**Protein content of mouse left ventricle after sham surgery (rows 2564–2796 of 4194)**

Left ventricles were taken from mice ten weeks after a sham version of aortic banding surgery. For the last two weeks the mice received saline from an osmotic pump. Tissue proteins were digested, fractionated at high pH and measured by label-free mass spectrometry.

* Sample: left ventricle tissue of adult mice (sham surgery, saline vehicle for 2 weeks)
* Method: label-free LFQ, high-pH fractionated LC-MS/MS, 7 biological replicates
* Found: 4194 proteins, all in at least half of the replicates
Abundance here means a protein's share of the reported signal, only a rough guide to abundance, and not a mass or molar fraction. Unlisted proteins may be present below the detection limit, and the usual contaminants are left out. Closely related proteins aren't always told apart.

Protein O-mannosyl-transferase TMTC3 (Tmtc3) [Q8BRH0]: 8.2 ppm; Transcription elongation regulator 1 (Tcerg1) [Q8CGF7]: 8.2 ppm; Nuclear factor NF-kappa-B p105 subunit (Nfkb1) [P25799]: 8.2 ppm; Lysosomal alpha-mannosidase (Man2b1) [O09159]: 8.2 ppm; E3 ubiquitin/ISG15 ligase TRIM25 (Trim25) [Q61510]: 8.2 ppm; Brefeldin A-inhibited guanine nucleotide-exchange protein 2 (Arfgef2) [A2A5R2]: 8.2 ppm; Corticosteroid-binding globulin (Serpina6) [Q06770]: 8.1 ppm; Zinc finger and SCAN domain-containing protein 21 (Zscan21) [Q07231]: 8.1 ppm; Microtubule-associated protein 1 light chain 3 alpha (Map1lc3a) [Q91VR7]: 8.1 ppm; Serine dehydratase-like (Sdsl) [Q8R238]: 8.1 ppm; Band 4.1-like protein 3 (Epb41l3) [Q9WV92]: 8.1 ppm; Tyrosine-protein phosphatase non-receptor type 23 (Ptpn23) [Q6PB44]: 8.1 ppm; A-kinase anchor protein 9 (Akap9) [Q70FJ1]: 8.1 ppm; GTPase-activating protein and VPS9 domain-containing protein 1 (Gapvd1) [Q6PAR5]: 8.1 ppm; Tumor protein p63-regulated gene 1-like protein (Tprg1l) [Q9DBS2]: 8.1 ppm; UPF0462 protein C4orf33 homolog (D3Ertd751e) [Q8BGN2]: 8.1 ppm; Collagen alpha-6(VI) chain (Col6a6) [Q8C6K9]: 8.1 ppm; Hsp90 co-chaperone Cdc37-like 1 (Cdc37l1) [Q9CZP7]: 8.1 ppm; Immunity-related GTPase family M protein 1 (Irgm1) [Q60766]: 8 ppm; MYG1 exonuclease (Myg1) [Q9JK81]: 8 ppm; Glycosylphosphatidylinositol-anchored high density lipoprotein-binding protein 1 (Gpihbp1) [Q9D1N2]: 8 ppm; Ribosomal protein S6 kinase beta-2 (Rps6kb2) [Q9Z1M4]: 8 ppm; Natriuretic peptides A (Nppa) [P05125]: 8 ppm; Epsin-2 (Epn2) [Q8CHU3]: 8 ppm; Protoporphyrinogen oxidase (Ppox) [P51175]: 8 ppm; Protein PET100 homolog, mitochondrial (Pet100) [P0DJE0]: 8 ppm; Serine/threonine-protein kinase TAO1 (Taok1) [Q5F2E8]: 8 ppm; Ran GTPase-activating protein 1 (Rangap1) [P46061]: 8 ppm; Interferon-induced very large GTPase 1 (Gvin1) [Q80SU7]: 8 ppm; Vacuolar protein sorting-associated protein 26B (Vps26b) [Q8C0E2]: 8 ppm.
Exocyst complex component 1 (Exoc1) [Q8R3S6]: 8 ppm; Cathepsin Z (Ctsz) [Q9WUU7]: 8 ppm; Small ribosomal subunit protein eS27-like (Rps27l) [Q6ZWY3]: 8 ppm; Peroxisomal membrane protein 11B (Pex11b) [Q9Z210]: 8 ppm; Interferon-inducible GTPase 1 (Iigp1) [Q9QZ85]: 8 ppm; RNA-binding protein 25 (Rbm25) [B2RY56]: 7.9 ppm; Leukemia inhibitory factor receptor (Lifr) [P42703]: 7.9 ppm; Histone-arginine methyltransferase CARM1 (Carm1) [Q9WVG6]: 7.9 ppm; ER membrane protein complex subunit 8 (Emc8) [O70378]: 7.9 ppm; Carbonyl reductase [NADPH] 3 (Cbr3) [Q8K354]: 7.9 ppm; Arginyl-tRNA--protein transferase 1 (Ate1) [Q9Z2A5]: 7.9 ppm; Kinase suppressor of Ras 2 (Ksr2) [Q3UVC0]: 7.9 ppm; Ankyrin repeat and SOCS box protein 2 (Asb2) [Q8K0L0]: 7.9 ppm; Methionine-R-sulfoxide reductase B1 (Msrb1) [Q9JLC3]: 7.8 ppm; Phosphatidate phosphatase LPIN1 (Lpin1) [Q91ZP3]: 7.8 ppm; Mitotic checkpoint protein BUB3 (Bub3) [Q9WVA3]: 7.8 ppm; GTPase KRas (Kras) [P32883]: 7.8 ppm; Striatin (Strn) [O55106]: 7.8 ppm; O-phosphoseryl-tRNA(Sec) selenium transferase (Sepsecs) [Q6P6M7]: 7.8 ppm; Endophilin-A2 (Sh3gl1) [Q62419]: 7.8 ppm; Stathmin (Stmn1) [P54227]: 7.8 ppm; Ubiquitin-ribosomal protein eL40 fusion protein (Uba52) [P62984]: 7.8 ppm; PDZ and LIM domain protein 4 (Pdlim4) [P70271]: 7.8 ppm; Phosphatidylinositol 4-kinase alpha (Pi4ka) [E9Q3L2]: 7.8 ppm; Arf-GAP domain and FG repeat-containing protein 1 (Agfg1) [Q8K2K6]: 7.8 ppm; Fibronectin (Fn1) [P11276]: 7.7 ppm; HIG1 domain family member 2A (Higd2a) [Q9CQJ1]: 7.7 ppm; Developmentally-regulated GTP-binding protein 2 (Drg2) [Q9QXB9]: 7.7 ppm; Protein RUFY3 (Rufy3) [Q9D394]: 7.7 ppm; Ubiquitin-like protein 5 (Ubl5) [Q9EPV8]: 7.7 ppm.
Rho GTPase-activating protein 17 (Arhgap17) [Q3UIA2]: 7.7 ppm; Proteasome assembly chaperone 1 (Psmg1) [Q9JK23]: 7.7 ppm; U1 small nuclear ribonucleoprotein A (Snrpa) [Q62189]: 7.7 ppm; Acetyl-CoA acetyltransferase, cytosolic (Acat2) [Q8CAY6]: 7.7 ppm; CD2-associated protein (Cd2ap) [Q9JLQ0]: 7.7 ppm; Acyl-coenzyme A thioesterase 11 (Acot11) [Q8VHQ9]: 7.7 ppm; Zinc finger CCCH domain-containing protein 15 (Zc3h15) [Q3TIV5]: 7.7 ppm; La-related protein 1 (Larp1) [Q6ZQ58]: 7.7 ppm; Phosphatidylserine decarboxylase proenzyme, mitochondrial (Pisd) [Q8BSF4]: 7.6 ppm; Pentatricopeptide repeat-containing protein 2, mitochondrial (Ptcd2) [Q8R3K3]: 7.6 ppm; Serine/threonine-protein phosphatase 2A catalytic subunit beta isoform (Ppp2cb) [P62715]: 7.6 ppm; Beta-2-syntrophin (Sntb2) [Q61235]: 7.6 ppm; Musculoskeletal embryonic nuclear protein 1 (Mustn1) [Q99JI1]: 7.6 ppm; Chromodomain-helicase-DNA-binding protein 4 (Chd4) [Q6PDQ2]: 7.6 ppm; SH2B adapter protein 1 (Sh2b1) [Q91ZM2]: 7.6 ppm; E3 ubiquitin-protein ligase TRIM63 (Trim63) [Q38HM4]: 7.6 ppm; Protein diaphanous homolog 1 (Diaph1) [O08808]: 7.5 ppm; Transcription elongation factor SPT5 (Supt5h) [O55201]: 7.5 ppm; RAC-beta serine/threonine-protein kinase (Akt2) [Q60823]: 7.5 ppm; Vesicle-associated membrane protein 5 (Vamp5) [Q9Z2P8]: 7.5 ppm; Cytochrome c oxidase assembly protein COX16 homolog, mitochondrial (Cox16) [Q9CR63]: 7.5 ppm; DCN1-like protein 1 (Dcun1d1) [Q9QZ73]: 7.5 ppm; Microtubule-associated protein 1S (Map1s) [Q8C052]: 7.5 ppm; Protein adenylyltransferase SelO, mitochondrial (Selenoo) [Q9DBC0]: 7.5 ppm; GMP reductase 2 (Gmpr2) [Q99L27]: 7.4 ppm; Treacle protein (Tcof1) [O08784]: 7.4 ppm; Serine/threonine-protein phosphatase PGAM5, mitochondrial (Pgam5) [Q8BX10]: 7.4 ppm; Ketosamine-3-kinase (Fn3krp) [Q8K274]: 7.4 ppm; Double-stranded RNA-binding protein Staufen homolog 1 (Stau1) [Q9Z108]: 7.4 ppm; Large ribosomal subunit protein mL54 (Mrpl54) [Q9CPW3]: 7.4 ppm.
Paralemmin-1 (Palm) [Q9Z0P4]: 7.4 ppm; Dual specificity calcium/calmodulin-dependent 3',5'-cyclic nucleotide phosphodiesterase 1C (Pde1c) [Q64338]: 7.4 ppm; RNA-binding protein 20 (Rbm20) [Q3UQS8]: 7.4 ppm; Rabankyrin-5 (Ankfy1) [Q810B6]: 7.4 ppm; Properdin (Cfp) [P11680]: 7.4 ppm; TBC1 domain family member 5 (Tbc1d5) [Q80XQ2]: 7.4 ppm; IgG receptor FcRn large subunit p51 (Fcgrt) [Q61559]: 7.4 ppm; Prolyl endopeptidase-like (Prepl) [Q8C167]: 7.3 ppm; LIM and senescent cell antigen-like-containing domain protein 2 (Lims2) [Q91XD2]: 7.3 ppm; Uroporphyrinogen-III synthase (Uros) [P51163]: 7.3 ppm; UBX domain-containing protein 4 (Ubxn4) [Q8VCH8]: 7.3 ppm; Kelch-like protein 40 (Klhl40) [Q9D783]: 7.3 ppm; Type 2 phosphatidylinositol 4,5-bisphosphate 4-phosphatase (Pip4p2) [Q9CZX7]: 7.3 ppm; Transmembrane emp24 domain-containing protein 4 (Tmed4) [Q8R1V4]: 7.3 ppm; Signal recognition particle 9 kDa protein (Srp9) [P49962]: 7.3 ppm; RAC-alpha serine/threonine-protein kinase (Akt1) [P31750]: 7.3 ppm; Cell division cycle and apoptosis regulator protein 1 (Ccar1) [Q8CH18]: 7.3 ppm; Oxysterol-binding protein-related protein 9 (Osbpl9) [A2A8Z1]: 7.2 ppm; Zinc finger FYVE domain-containing protein 16 (Zfyve16) [Q80U44]: 7.2 ppm; Oxysterol-binding protein-related protein 1 (Osbpl1a) [Q91XL9]: 7.2 ppm; ATP-dependent RNA helicase A (Dhx9) [O70133]: 7.2 ppm; Regulation of nuclear pre-mRNA domain-containing protein 1B (Rprd1b) [Q9CSU0]: 7.2 ppm; Focal adhesion kinase 1 (Ptk2) [P34152]: 7.2 ppm; BOS complex subunit NCLN (Ncln) [Q8VCM8]: 7.2 ppm; Nuclear autoantigenic sperm protein (Nasp) [Q99MD9]: 7.2 ppm; Mitochondrial import receptor subunit TOM5 homolog (Tomm5) [B1AXP6]: 7.2 ppm; Protein mono-ADP-ribosyltransferase PARP4 (Parp4) [E9PYK3]: 7.1 ppm; SLAIN motif-containing protein 2 (Slain2) [Q8CI08]: 7.1 ppm; AP-3 complex subunit delta-1 (Ap3d1) [O54774]: 7.1 ppm; Actin-histidine N-methyltransferase (Setd3) [Q91WC0]: 7.1 ppm.
Eukaryotic translation initiation factor 1A, X-chromosomal (Eif1ax) [Q8BMJ3]: 7.1 ppm; Ran-binding protein 3 (Ranbp3) [Q9CT10]: 7.1 ppm; Copper chaperone for superoxide dismutase (Ccs) [Q9WU84]: 7.1 ppm; Cadherin-5 (Cdh5) [P55284]: 7.1 ppm; Dihydroxyacetone phosphate acyltransferase (Gnpat) [P98192]: 7.1 ppm; Flavin-containing monooxygenase 5 (Fmo5) [P97872]: 7.1 ppm; CAAX prenyl protease 1 homolog (Zmpste24) [Q80W54]: 7.1 ppm; RNA-binding protein 39 (Rbm39) [Q8VH51]: 7.1 ppm; Protein transport protein Sec61 subunit beta (Sec61b) [Q9CQS8]: 7.1 ppm; Laminin subunit alpha-5 (Lama5) [Q61001]: 7.1 ppm; Dynactin subunit 6 (Dctn6) [Q9WUB4]: 7 ppm; Coagulation factor X (F10) [O88947]: 7 ppm; Septin-10 (Septin10) [Q8C650]: 7 ppm; Thioredoxin-related transmembrane protein 4 (Tmx4) [Q8C0L0]: 7 ppm; U8 snoRNA-decapping enzyme (Nudt16) [Q6P3D0]: 7 ppm; Rab3 GTPase-activating protein non-catalytic subunit (Rab3gap2) [Q8BMG7]: 7 ppm; Small integral membrane protein 8 (Smim8) [Q9CQQ0]: 7 ppm; Thioredoxin-related transmembrane protein 2 (Tmx2) [Q9D710]: 7 ppm; Epidermal growth factor receptor substrate 15 (Eps15) [P42567]: 7 ppm; Transportin-1 (Tnpo1) [Q8BFY9]: 7 ppm; Dynactin subunit 5 (Dctn5) [Q9QZB9]: 7 ppm; Transmembrane 9 superfamily member 2 (Tm9sf2) [P58021]: 7 ppm; Constitutive coactivator of PPAR-gamma-like protein 2 (Fam120c) [Q8C3F2]: 7 ppm; Tubulin beta-1 chain (Tubb1) [A2AQ07]: 7 ppm; Beta-1-syntrophin (Sntb1) [Q99L88]: 7 ppm; Putative peptidyl-tRNA hydrolase PTRHD1 (Ptrhd1) [D3Z4S3]: 6.9 ppm; ERO1-like protein alpha (Ero1a) [Q8R180]: 6.9 ppm; Mammalian ependymin-related protein 1 (Epdr1) [Q99M71]: 6.9 ppm; ATP-dependent RNA helicase DHX30 (Dhx30) [Q99PU8]: 6.9 ppm; RNA-binding protein Raly (Raly) [Q64012]: 6.9 ppm.
Syntaxin-binding protein 1 (Stxbp1) [O08599]: 6.9 ppm; Peroxiredoxin-like 2A (Prxl2a) [Q9CYH2]: 6.9 ppm; Cell division cycle 5-like protein (Cdc5l) [Q6A068]: 6.9 ppm; Interleukin-1 receptor accessory protein (Il1rap) [Q61730]: 6.9 ppm; Cyclin-G-associated kinase (Gak) [Q99KY4]: 6.9 ppm; Stromal membrane-associated protein 2 (Smap2) [Q7TN29]: 6.9 ppm; rRNA 2'-O-methyltransferase fibrillarin (Fbl) [P35550]: 6.9 ppm; Uroporphyrinogen decarboxylase (Urod) [P70697]: 6.8 ppm; Histone deacetylase 5 (Hdac5) [Q9Z2V6]: 6.8 ppm; TSC22 domain family protein 4 (Tsc22d4) [Q9EQN3]: 6.8 ppm; Kinesin-like protein KIF21A (Kif21a) [Q9QXL2]: 6.8 ppm; Nucleolar RNA helicase 2 (Ddx21) [Q9JIK5]: 6.8 ppm; Signal transducer and activator of transcription 1 (Stat1) [P42225]: 6.8 ppm; Nucleoside diphosphate-linked moiety X motif 6 (Nudt6) [Q8CH40]: 6.8 ppm; TRIO and F-actin-binding protein (Triobp) [Q99KW3]: 6.8 ppm; Ubiquitin-conjugating enzyme E2 G1 (Ube2g1) [P62254]: 6.8 ppm; Ubiquitin-conjugating enzyme E2 Z (Ube2z) [Q3UE37]: 6.8 ppm; Cyclin-dependent kinase inhibitor 1B (Cdkn1b) [P46414]: 6.8 ppm; Protein ZNRD2 (Znrd2) [P56873]: 6.8 ppm; ADP-ribosylation factor-binding protein GGA2 (Gga2) [Q6P5E6]: 6.8 ppm; Extracellular matrix protein 1 (Ecm1) [Q61508]: 6.8 ppm; Enolase-phosphatase E1 (Enoph1) [Q8BGB7]: 6.8 ppm; E3 ubiquitin-protein ligase RNF14 (Rnf14) [Q9JI90]: 6.8 ppm; Triokinase/FMN cyclase (Tkfc) [Q8VC30]: 6.8 ppm; Mannose-1-phosphate guanylyltransferase catalytic subunit beta (Gmppb) [Q8BTZ7]: 6.7 ppm; V-type proton ATPase subunit D (Atp6v1d) [P57746]: 6.7 ppm; Selenide, water dikinase 1 (Sephs1) [Q8BH69]: 6.7 ppm; Sulfhydryl oxidase 1 (Qsox1) [Q8BND5]: 6.7 ppm; Ubiquitin-like protein ISG15 (Isg15) [Q64339]: 6.7 ppm; Translation initiation factor IF-3, mitochondrial (Mtif3) [Q9CZD5]: 6.7 ppm.
Friend virus susceptibility protein 1 (Fv1) [P70213]: 6.7 ppm; Cytoplasmic FMR1-interacting protein 1 (Cyfip1) [Q7TMB8]: 6.7 ppm; DnaJ homolog subfamily C member 15 (Dnajc15) [Q78YY6]: 6.7 ppm; Translation initiation factor eIF2B subunit delta (Eif2b4) [Q61749]: 6.7 ppm; Apoptosis-associated speck-like protein containing a CARD (Pycard) [Q9EPB4]: 6.7 ppm; Phosphoribosylformylglycinamidine synthase (Pfas) [Q5SUR0]: 6.7 ppm; Catechol O-methyltransferase domain-containing protein 1 (Comtd1) [Q8BIG7]: 6.7 ppm; Rho guanine nucleotide exchange factor 2 (Arhgef2) [Q60875]: 6.7 ppm; RNA cytosine C(5)-methyltransferase NSUN2 (Nsun2) [Q1HFZ0]: 6.7 ppm; NudC domain-containing protein 2 (Nudcd2) [Q9CQ48]: 6.6 ppm; Procollagen-lysine,2-oxoglutarate 5-dioxygenase 1 (Plod1) [Q9R0E2]: 6.6 ppm; Succinate dehydrogenase assembly factor 1, mitochondrial (Sdhaf1) [Q3U276]: 6.6 ppm; RAB7A-interacting MON1-CCZ1 complex subunit 1 (Rimoc1) [Q8BR90]: 6.6 ppm; Serine/threonine-protein phosphatase 6 regulatory subunit 1 (Ppp6r1) [Q7TSI3]: 6.6 ppm; Stabilin-1 (Stab1) [Q8R4Y4]: 6.6 ppm; dCTP pyrophosphatase 1 (Dctpp1) [Q9QY93]: 6.6 ppm; Sister chromatid cohesion protein PDS5 homolog B (Pds5b) [Q4VA53]: 6.6 ppm; Rootletin (Crocc) [Q8CJ40]: 6.6 ppm; Transmembrane anterior posterior transformation protein 1 (Tapt1) [Q4VBD2]: 6.5 ppm; Abl interactor 1 (Abi1) [Q8CBW3]: 6.5 ppm; Beta-arrestin-1 (Arrb1) [Q8BWG8]: 6.5 ppm; Mitochondrial inner membrane protein Mpv17 (Mpv17) [P19258]: 6.5 ppm; Vesicle transport through interaction with t-SNAREs homolog 1B (Vti1b) [O88384]: 6.5 ppm; SH2/SH3 adapter protein Nck1 (Nck1) [Q99M51]: 6.5 ppm; Deoxyhypusine hydroxylase (Dohh) [Q99LN9]: 6.5 ppm; Pro-cathepsin H (Ctsh) [P49935]: 6.5 ppm; Serine/threonine-protein kinase N1 (Pkn1) [P70268]: 6.5 ppm; Ragulator complex protein LAMTOR2 (Lamtor2) [Q9JHS3]: 6.5 ppm; F-actin-capping protein subunit alpha-1 (Capza1) [P47753]: 6.5 ppm; Signal transducing adapter molecule 1 (Stam) [P70297]: 6.4 ppm.
Peptidyl-glycine alpha-amidating monooxygenase (Pam) [P97467]: 6.4 ppm; Transmembrane protein 263 (Tmem263) [Q9DAM7]: 6.4 ppm; RNA-binding protein 14 (Rbm14) [Q8C2Q3]: 6.4 ppm; Exosome RNA helicase MTR4 (Mtrex) [Q9CZU3]: 6.4 ppm; Large ribosomal subunit protein bL33m (Mrpl33) [Q9CQP0]: 6.4 ppm; Vacuolar-sorting protein SNF8 (Snf8) [Q9CZ28]: 6.4 ppm; Glycerol-3-phosphate acyltransferase 3 (Gpat3) [Q8C0N2]: 6.4 ppm; Intercellular adhesion molecule 1 (Icam1) [P13597]: 6.4 ppm; Synaptosomal-associated protein 47 (Snap47) [Q8R570]: 6.4 ppm; TGF-beta-activated kinase 1 and MAP3K7-binding protein 3 (Tab3) [Q571K4]: 6.3 ppm; Transmembrane protein 214 (Tmem214) [Q8BM55]: 6.3 ppm; U1 small nuclear ribonucleoprotein C (Snrpc) [Q62241]: 6.3 ppm; Ubiquitin carboxyl-terminal hydrolase 28 (Usp28) [Q5I043]: 6.3 ppm; Methylosome protein WDR77 (Wdr77) [Q99J09]: 6.3 ppm; Ras-related protein Rab-8A (Rab8a) [P55258]: 6.3 ppm; RNA binding protein fox-1 homolog 2 (Rbfox2/Rbfox1/Rbfox3) [Q8BP71]: 6.3 ppm; Fibulin-2 (Fbln2) [P37889]: 6.3 ppm; TBC1 domain family member 9B (Tbc1d9b) [Q5SVR0]: 6.2 ppm; Sorting nexin-9 (Snx9) [Q91VH2]: 6.2 ppm; Guanylate-binding protein 5 (Gbp5) [Q8CFB4]: 6.2 ppm; WD40 repeat-containing protein SMU1 (Smu1) [Q3UKJ7]: 6.2 ppm; TraB domain-containing protein (Trabd) [Q99JY4]: 6.2 ppm; Transducin beta-like protein 2 (Tbl2) [Q9R099]: 6.2 ppm.